Rattus norvegicus Galnt3 – Polypeptide N-acetylgalactosaminyltransferase

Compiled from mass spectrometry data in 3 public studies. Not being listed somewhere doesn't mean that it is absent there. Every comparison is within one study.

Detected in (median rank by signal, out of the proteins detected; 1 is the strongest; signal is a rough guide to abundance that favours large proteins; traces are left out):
  submandibular gland; no. 1000 of 4700 (1 study)
  spermatids; no. 1100 of 4200 (1 study)
  spermatocytes; no. 1400 of 4300 (1 study)
  bone marrow mesenchymal stromal cells; no. 4300 of 7300 (1 study)